**ALG3 – Dol-P-Man:Man(5)GlcNAc(2)-PP-Dol alpha-1,3-mannosyltransferase, Sus scrofa [A0A4X1UMX5]**

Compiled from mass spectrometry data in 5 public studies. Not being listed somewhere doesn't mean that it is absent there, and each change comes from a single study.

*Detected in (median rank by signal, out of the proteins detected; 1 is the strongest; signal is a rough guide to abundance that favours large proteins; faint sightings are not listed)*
  pancreas — #2700 of 6500 (2 studies, 1600 to 3900)
  liver — #3300 of 5600 (1 study)
  pancreatic ductal organoids — #5200 of 8300 (1 study)

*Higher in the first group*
  longissimus dorsi muscle of small-body Lijiang pigs | 6 months vs 0 months old, small-body Lijiang pigs | 2.7× (n=3)